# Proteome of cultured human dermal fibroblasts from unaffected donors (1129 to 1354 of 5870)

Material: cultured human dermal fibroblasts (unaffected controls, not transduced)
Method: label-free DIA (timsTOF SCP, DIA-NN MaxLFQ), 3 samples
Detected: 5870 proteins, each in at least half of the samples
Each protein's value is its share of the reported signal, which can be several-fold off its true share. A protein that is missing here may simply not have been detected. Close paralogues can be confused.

rank,gene name,protein,share (%)
1129,FUBP3,Far upstream element-binding protein 3,0.016
1130,TXNDC12,Thioredoxin domain-containing protein 12,0.016
1131,SRRT,Serrate RNA effector molecule homolog,0.016
1132,LARS1,"Leucine--tRNA ligase, cytoplasmic",0.016
1133,LSM7,U6 snRNA-associated Sm-like protein LSm7,0.016
1134,LOXL2,Lysyl oxidase homolog 2,0.015
1135,XRN2,5'-3' exoribonuclease 2,0.015
1136,ATP2B2,Plasma membrane calcium-transporting ATPase 2,0.015
1137,DCTN1,Dynactin subunit 1,0.015
1138,UACA,Uveal autoantigen with coiled-coil domains and ankyrin repeats,0.015
1139,HEXA,Beta-hexosaminidase subunit alpha,0.015
1140,YTHDF1,YTH domain-containing family protein 1,0.015
1141,FKBP2,Peptidyl-prolyl cis-trans isomerase FKBP2,0.015
1142,FXR1,RNA-binding protein FXR1,0.015
1143,NDUFV1,"NADH dehydrogenase [ubiquinone] flavoprotein 1, mitochondrial",0.015
1144,TPD52L1,Tumor protein D53,0.015
1145,NMT1,Glycylpeptide N-tetradecanoyltransferase 1,0.015
1146,EIF5,Eukaryotic translation initiation factor 5,0.015
1147,MTA2,Metastasis-associated protein MTA2,0.015
1148,EIF2S3,Eukaryotic translation initiation factor 2 subunit 3,0.015
1149,LOX,Protein-lysine 6-oxidase,0.015
1150,LGMN,Legumain,0.015
1151,AIDA,"Axin interactor, dorsalization-associated protein",0.015
1152,HSPB6,Heat shock protein beta-6,0.015
1153,TRIM25,E3 ubiquitin/ISG15 ligase TRIM25,0.015
1154,SPCS3,Signal peptidase complex subunit 3,0.015
1155,EIF4B,Eukaryotic translation initiation factor 4B,0.015
1156,IGF2BP2,Insulin-like growth factor 2 mRNA-binding protein 2,0.015
1157,RBM39,RNA-binding protein 39,0.015
1158,ALDH1B1,"Aldehyde dehydrogenase X, mitochondrial",0.015
1159,SLC44A2,Choline transporter-like protein 2,0.015
1160,ANP32A,Acidic leucine-rich nuclear phosphoprotein 32 family member A,0.015
1161,TTYH3,Protein tweety homolog 3,0.015
1162,DDAH2,Putative hydrolase DDAH2,0.015
1163,GDI1,Rab GDP dissociation inhibitor alpha,0.015
1164,GORASP2,Golgi reassembly-stacking protein 2,0.015
1165,SH3KBP1,SH3 domain-containing kinase-binding protein 1,0.015
1166,G6PD,Glucose-6-phosphate 1-dehydrogenase,0.015
1167,PGM1,Phosphoglucomutase-1,0.015
1168,MFGE8,Lactadherin,0.015
1169,ITGA5,Integrin alpha-5,0.015
1170,PPP1R18,Phostensin,0.015
1171,HSD17B11,Estradiol 17-beta-dehydrogenase 11,0.015
1172,RCC1,Regulator of chromosome condensation,0.015
1173,PSMB3,Proteasome subunit beta type-3,0.015
1174,TRIO,Triple functional domain protein,0.015
1175,CTHRC1,Collagen triple helix repeat-containing protein 1,0.015
1176,RAB5A,Ras-related protein Rab-5A,0.015
1177,COL5A2,Collagen alpha-2(V) chain,0.015
1178,TAX1BP3,Tax1-binding protein 3,0.015
1179,ANXA7,Annexin A7,0.015
1180,BTF3,Transcription factor BTF3,0.015
1181,TOMM70,Mitochondrial import receptor subunit TOM70,0.015
1182,NQO1,NAD(P)H dehydrogenase [quinone] 1,0.015
1183,PRPF8,Pre-mRNA-processing-splicing factor 8,0.015
1184,CYB5B,Cytochrome b5 type B,0.015
1185,LACTB,"Serine beta-lactamase-like protein LACTB, mitochondrial",0.015
1186,OXSR1,Serine/threonine-protein kinase OSR1,0.015
1187,RUVBL2,RuvB-like 2,0.015
1188,ANTXR1,Anthrax toxin receptor 1,0.015
1189,PDGFRB,Platelet-derived growth factor receptor beta,0.015
1190,EFTUD2,116 kDa U5 small nuclear ribonucleoprotein component,0.015
1191,EIF4E,Eukaryotic translation initiation factor 4E,0.015
1192,RECQL,ATP-dependent DNA helicase Q1,0.015
1193,EIF3M,Eukaryotic translation initiation factor 3 subunit M,0.015
1194,EIF4H,Eukaryotic translation initiation factor 4H,0.015
1195,COX6A1,"Cytochrome c oxidase subunit 6A1, mitochondrial",0.015
1196,LSS,Lanosterol synthase,0.015
1197,SNTB2,Beta-2-syntrophin,0.015
1198,POFUT2,GDP-fucose protein O-fucosyltransferase 2,0.015
1199,MLEC,Malectin,0.015
1200,FLII,Protein flightless-1 homolog,0.014
1201,DHRS7,Dehydrogenase/reductase SDR family member 7,0.014
1202,RBMS1,"RNA-binding motif, single-stranded-interacting protein 1",0.014
1203,UBAP2L,Ubiquitin-associated protein 2-like,0.014
1204,NDUFS8,"NADH dehydrogenase [ubiquinone] iron-sulfur protein 8, mitochondrial",0.014
1205,KAT7,Histone acetyltransferase KAT7,0.014
1206,DUT,"Deoxyuridine 5'-triphosphate nucleotidohydrolase, mitochondrial",0.014
1207,CREG1,Protein CREG1,0.014
1208,GNB4,Guanine nucleotide-binding protein subunit beta-4,0.014
1209,SRP54,Signal recognition particle subunit SRP54,0.014
1210,MOSPD2,Motile sperm domain-containing protein 2,0.014
1211,HGS,Hepatocyte growth factor-regulated tyrosine kinase substrate,0.014
1212,FAU,Ubiquitin-like FUBI-ribosomal protein eS30 fusion protein,0.014
1213,PPP1CA,Serine/threonine-protein phosphatase PP1-alpha catalytic subunit,0.014
1214,EIF2S2,Eukaryotic translation initiation factor 2 subunit 2,0.014
1215,FH,"Fumarate hydratase, mitochondrial",0.014
1216,NAGA,Alpha-N-acetylgalactosaminidase,0.014
1217,ELOC,Elongin-C,0.014
1218,TJP1,Tight junction protein 1,0.014
1219,GLRX3,Glutaredoxin-3,0.014
1220,BRIX1,Ribosome biogenesis protein BRX1 homolog,0.014
1221,GET3,ATPase GET3,0.014
1222,RUVBL1,RuvB-like 1,0.014
1223,PDLIM5,PDZ and LIM domain protein 5,0.014
1224,FKBP15,FK506-binding protein 15,0.014
1225,MTHFD2,"Bifunctional methylenetetrahydrofolate dehydrogenase/cyclohydrolase, mitochondrial",0.014
1226,ATXN2,Ataxin-2,0.014
1227,TIMM44,Mitochondrial import inner membrane translocase subunit TIM44,0.014
1228,CEP131,Centrosomal protein of 131 kDa,0.014
1229,RGS3,Regulator of G-protein signaling 3,0.014
1230,NOP2,28S rRNA (cytosine(4447)-C(5))-methyltransferase,0.014
1231,GOLIM4,Golgi integral membrane protein 4,0.014
1232,CTSK,Cathepsin K,0.014
1233,DDRGK1,DDRGK domain-containing protein 1,0.014
1234,RFTN1,Raftlin,0.014
1235,GYG1,Glycogenin-1,0.014
1236,TMX1,Thioredoxin-related transmembrane protein 1,0.014
1237,USP14,Ubiquitin carboxyl-terminal hydrolase 14,0.014
1238,PFDN6,Prefoldin subunit 6,0.014
1239,DCN,Decorin,0.014
1240,TMED2,Transmembrane emp24 domain-containing protein 2,0.014
1241,CPQ,Carboxypeptidase Q,0.014
1242,SARNP,SAP domain-containing ribonucleoprotein,0.014
1243,DYNLT1,Dynein light chain Tctex-type 1,0.014
1244,B3GLCT,"Beta-1,3-glucosyltransferase",0.014
1245,ABCF1,ATP-binding cassette sub-family F member 1,0.014
1246,CLINT1,Clathrin interactor 1,0.014
1247,CEPT1,Choline/ethanolaminephosphotransferase 1,0.014
1248,ANXA4,Annexin A4,0.014
1249,MRAS,Ras-related protein M-Ras,0.014
1250,GCN1,Stalled ribosome sensor GCN1,0.014
1251,ATP6V1C1,V-type proton ATPase subunit C 1,0.014
1252,PRPF19,Pre-mRNA-processing factor 19,0.014
1253,AKR1C2,Aldo-keto reductase family 1 member C2,0.014
1254,SLIRP,"SRA stem-loop-interacting RNA-binding protein, mitochondrial",0.014
1255,IGFBP5,Insulin-like growth factor-binding protein 5,0.014
1256,ILVBL,2-hydroxyacyl-CoA lyase 2,0.014
1257,GLT8D1,Glycosyltransferase 8 domain-containing protein 1,0.014
1258,PAWR,PRKC apoptosis WT1 regulator protein,0.014
1259,PRP4K,Serine/threonine-protein kinase PRP4 homolog,0.014
1260,CPSF6,Cleavage and polyadenylation specificity factor subunit 6,0.014
1261,NDUFA5,NADH dehydrogenase [ubiquinone] 1 alpha subcomplex subunit 5,0.014
1262,RNF13,E3 ubiquitin-protein ligase RNF13,0.014
1263,DDT,D-dopachrome decarboxylase,0.014
1264,PSMD8,26S proteasome non-ATPase regulatory subunit 8,0.014
1265,FBLIM1,Filamin-binding LIM protein 1,0.014
1266,APP,Amyloid-beta precursor protein,0.014
1267,BUB3,Mitotic checkpoint protein BUB3,0.014
1268,SLC25A11,Mitochondrial 2-oxoglutarate/malate carrier protein,0.014
1269,ESD,S-formylglutathione hydrolase,0.014
1270,MOXD1,DBH-like monooxygenase protein 1,0.014
1271,BAX,Apoptosis regulator BAX,0.013
1272,PNP,Purine nucleoside phosphorylase,0.013
1273,VAMP7,Vesicle-associated membrane protein 7,0.013
1274,PCMT1,Protein-L-isoaspartate(D-aspartate) O-methyltransferase,0.013
1275,NAP1L4,Nucleosome assembly protein 1-like 4,0.013
1276,CAV2,Caveolin-2,0.013
1277,AIMP1,Aminoacyl tRNA synthase complex-interacting multifunctional protein 1,0.013
1278,HMOX2,Heme oxygenase 2,0.013
1279,DDX46,Probable ATP-dependent RNA helicase DDX46,0.013
1280,ATP1B3,Sodium/potassium-transporting ATPase subunit beta-3,0.013
1281,TPP2,Tripeptidyl-peptidase 2,0.013
1282,SH3GL1,Endophilin-A2,0.013
1283,PRSS23,Serine protease 23,0.013
1284,HSPH1,Heat shock protein 105 kDa,0.013
1285,PDLIM2,PDZ and LIM domain protein 2,0.013
1286,PAICS,Bifunctional phosphoribosylaminoimidazole carboxylase/phosphoribosylaminoimidazole succinocarboxamide synthetase,0.013
1287,EIF3L,Eukaryotic translation initiation factor 3 subunit L,0.013
1288,FAM162A,Protein FAM162A,0.013
1289,C1QBP,"Complement component 1 Q subcomponent-binding protein, mitochondrial",0.013
1290,EIF3H,Eukaryotic translation initiation factor 3 subunit H,0.013
1291,TAF15,TATA-binding protein-associated factor 2N,0.013
1292,CISD2,CDGSH iron-sulfur domain-containing protein 2,0.013
1293,SMARCD2,SWI/SNF-related matrix-associated actin-dependent regulator of chromatin subfamily D member 2,0.013
1294,SFRP2,Secreted frizzled-related protein 2,0.013
1295,KRT7,"Keratin, type II cytoskeletal 7",0.013
1296,CD63,CD63 antigen,0.013
1297,MYBBP1A,Myb-binding protein 1A,0.013
1298,CDH13,Cadherin-13,0.013
1299,CELF1,CUGBP Elav-like family member 1,0.013
1300,GOLGA3,Golgin subfamily A member 3,0.013
1301,POTEF,POTE ankyrin domain family member F,0.013
1302,SELENOF,Selenoprotein F,0.013
1303,MYO6,Unconventional myosin-VI,0.013
1304,MAP1LC3B2/MAP1LC3B,Microtubule-associated protein 1 light chain 3 beta 2,0.013
1305,RAP2B,Ras-related protein Rap-2b,0.013
1306,GNA13,Guanine nucleotide-binding protein subunit alpha-13,0.013
1307,CDR2L,Cerebellar degeneration-related protein 2-like,0.013
1308,SGTA,Small glutamine-rich tetratricopeptide repeat-containing protein alpha,0.013
1309,LTA4H,Leukotriene A-4 hydrolase,0.013
1310,FYCO1,FYVE and coiled-coil domain-containing protein 1,0.013
1311,EWSR1,RNA-binding protein EWS,0.013
1312,BACC1,BPTF-associated chromatin complex component 1,0.013
1313,TMTC3,Protein O-mannosyl-transferase TMTC3,0.013
1314,MAGED2,Melanoma-associated antigen D2,0.013
1315,BAG3,BAG family molecular chaperone regulator 3,0.013
1316,ANTXR2,Anthrax toxin receptor 2,0.013
1317,ECH1,"Delta(3,5)-Delta(2,4)-dienoyl-CoA isomerase, mitochondrial",0.013
1318,TIMMDC1,"Complex I assembly factor TIMMDC1, mitochondrial",0.013
1319,ESYT2,Extended synaptotagmin-2,0.013
1320,FKBP8,Peptidyl-prolyl cis-trans isomerase FKBP8,0.013
1321,ERGIC1,Endoplasmic reticulum-Golgi intermediate compartment protein 1,0.013
1322,CSNK2B,Casein kinase II subunit beta,0.013
1323,FDXR,"NADPH:adrenodoxin oxidoreductase, mitochondrial",0.013
1324,ARPC5L,Actin-related protein 2/3 complex subunit 5-like protein,0.013
1325,SGCE,Epsilon-sarcoglycan,0.013
1326,CSTB,Cystatin-B,0.013
1327,ELN,Elastin,0.013
1328,UFL1,E3 UFM1-protein ligase 1,0.013
1329,KPNA4,Importin subunit alpha-3,0.013
1330,SACM1L,Phosphatidylinositol-3-phosphatase SAC1,0.013
1331,DDAH1,"N(G),N(G)-dimethylarginine dimethylaminohydrolase 1",0.013
1332,MINPP1,Multiple inositol polyphosphate phosphatase 1,0.013
1333,WASHC2C,WASH complex subunit 2C,0.013
1334,B4GALT1,"Beta-1,4-galactosyltransferase 1",0.013
1335,GYS1,"Glycogen [starch] synthase, muscle",0.013
1336,GFPT1,Glutamine--fructose-6-phosphate aminotransferase [isomerizing] 1,0.013
1337,CBX5,Chromobox protein homolog 5,0.013
1338,SYAP1,Synapse-associated protein 1,0.013
1339,HINT2,Adenosine 5'-monophosphoramidase HINT2,0.013
1340,BGN,Biglycan,0.013
1341,ALG5,Dolichyl-phosphate beta-glucosyltransferase,0.012
1342,CAPN2,Calpain-2 catalytic subunit,0.012
1343,LIMCH1,LIM and calponin homology domains-containing protein 1,0.012
1344,CYP7B1,Cytochrome P450 7B1,0.012
1345,SCPEP1,Retinoid-inducible serine carboxypeptidase,0.012
1346,SPAG9,C-Jun-amino-terminal kinase-interacting protein 4,0.012
1347,SCAMP1,Secretory carrier-associated membrane protein 1,0.012
1348,CDC5L,Cell division cycle 5-like protein,0.012
1349,PITRM1,"Presequence protease, mitochondrial",0.012
1350,RANGAP1,Ran GTPase-activating protein 1,0.012
1351,MRPL40,Large ribosomal subunit protein mL40,0.012
1352,HLA-B,"HLA class I histocompatibility antigen, B alpha chain",0.012
1353,POR,NADPH--cytochrome P450 reductase,0.012
1354,SORBS2,Sorbin and SH3 domain-containing protein 2,0.012